# Saccharomyces cerevisiae MDM38 Mitochondrial distribution and morphology protein 38

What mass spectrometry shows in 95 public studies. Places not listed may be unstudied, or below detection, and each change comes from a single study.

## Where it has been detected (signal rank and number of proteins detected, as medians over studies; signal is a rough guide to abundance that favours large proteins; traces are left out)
colonies [#390 of 2500 (1 study)]
cultured cells [#850 of 3100 (78 studies, middle half 660 to 1000)]
meiotic cells [#970 of 2600 (1 study)]

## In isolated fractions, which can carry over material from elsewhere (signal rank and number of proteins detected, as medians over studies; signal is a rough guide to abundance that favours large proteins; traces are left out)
cultured cells, carbonate-washed membranes [#86 of 2900 (1 study)]
cultured cells, ER membranes, Elo3 immunoisolation [#120 of 2100 (1 study)]
cultured cells, mitochondria [#160 of 2600 (7 studies, 53 to 430)]
cultured cells, crude membranes [#240 of 3500 (1 study)]
cultured cells, 3,000 g pellet [#400 of 3900 (1 study)]
cultured cells, ER membranes, Rtn1 immunoisolation [#260 of 1600 (1 study)]
cultured cells, 1,000 g pellet [#420 of 3900 (1 study)]
cultured cells, insoluble fraction [#500 of 3000 (2 studies, 460 to 540)]
cultured cells, vacuolar membrane [#470 of 2600 (1 study)]
cultured cells, nucleus [#560 of 3400 (2 studies, 260 to 860)]
cultured cells, 6,000 g pellet [#930 of 4000 (1 study)]
cultured cells, chromatin [#1100 of 4600 (1 study)]

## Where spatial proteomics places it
mitochondrion [yeast cells]

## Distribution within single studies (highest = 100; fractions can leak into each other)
fractions of cultured cells: carbonate-washed membranes 100, ER membranes, Rtn1 immunoisolation 94, crude membranes 50, whole 33
fractions of cultured cells: 3,000 g pellet 100, 1,000 g pellet 81, 6,000 g pellet 26, 12,000 g pellet 1

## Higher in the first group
spe1 deletion vs wild type, both under 6 h nitrogen starvation, in Saccharomyces cerevisiae BY4741 yeast cells: 1.5× (n=4)
ethanol vs glucose as carbon source, wild type, in Saccharomyces cerevisiae cells: 1.8× (n=4)

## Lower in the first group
nitrogen limitation (C/N 30) vs carbon limitation, in Saccharomyces cerevisiae chemostat cultures at dilution rate 0.2 per hour: 1.9× (n=2)
nitrogen limitation (C/N 50) vs carbon limitation, in Saccharomyces cerevisiae chemostat cultures at dilution rate 0.2 per hour: 2.5× (n=2)
nitrogen limitation (C/N 115) vs carbon limitation, in Saccharomyces cerevisiae chemostat cultures at dilution rate 0.2 per hour: 2.9× (n=2)
desiccated and rehydrated soluble fraction vs total lysate, in clarified lysate of Saccharomyces cerevisiae BY4742 cells from log-phase culture: 2.2× (n=3)

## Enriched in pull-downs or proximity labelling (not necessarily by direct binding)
intermembrane space APEX vs no APEX, wild type, in streptavidin pull-downs of biotinylated proteins from isolated mitochondria of Saccharomyces cerevisiae: quantified only in WT IMS-APEX (n=4)
Aim11-HA pull-down vs empty vector, in anti-HA immunoprecipitates from isolated mitochondria of Saccharomyces cerevisiae: quantified only in Aim11-HA (n=2)

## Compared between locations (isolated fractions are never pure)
Elo3-isolated ER membranes vs whole cell lysate, in Saccharomyces cerevisiae cells expressing Elo3 bait grown in SCD complete medium: 5× higher (n=3)
Rtn1-isolated ER membranes vs whole cell lysate, in Saccharomyces cerevisiae cells expressing Rtn1 bait grown in SCD complete medium: 5× higher (n=3)